# PYRR (Riboflavin biosynthesis protein PYRR, chloroplastic) in Arabidopsis thaliana

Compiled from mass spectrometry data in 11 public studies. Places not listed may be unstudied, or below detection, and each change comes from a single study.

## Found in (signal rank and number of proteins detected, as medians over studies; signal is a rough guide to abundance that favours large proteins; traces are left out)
• seedling [no. 3200 of 6200 (4 studies, 2300 to 3500)]
• shoot [no. 3600 of 6000 (3 studies, 1600 to 3800)]
• root [no. 4400 of 7100 (2 studies, 4000 to 4700)]

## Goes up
• Arabidopsis thaliana cell suspension cultures | light-grown vs dark-grown | quantified only in light (n=4)

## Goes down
• seeds of Arabidopsis thaliana accession Cvi-0 | imbibed (48 h) vs after-ripened seeds, monosomal fraction | quantified only in Cvi AR mono (n=3)
• Arabidopsis thaliana Col-0 plants | nitrogen starvation vs control with nitrogen | 2.3× (n=4)
• Arabidopsis thaliana plants | carbon starvation vs control with carbon, in atg5 knockout | quantified only in atg5 control (n=4)